Title: Glycine max LOC100786735 ATP-dependent RNA helicase

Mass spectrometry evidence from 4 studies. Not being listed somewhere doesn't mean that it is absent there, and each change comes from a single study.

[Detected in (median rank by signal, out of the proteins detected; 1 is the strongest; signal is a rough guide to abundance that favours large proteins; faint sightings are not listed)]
• radicle: #60 of 3100 (1 study)
• alternative protein food: #2200 of 4300 (1 study)
• leaf: #3500 of 7200 (1 study)

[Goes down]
• Tetranychus urticae infestation (21 days) vs not infested — leaves of soybean plants (Glycine max) — 2.1x (n=3)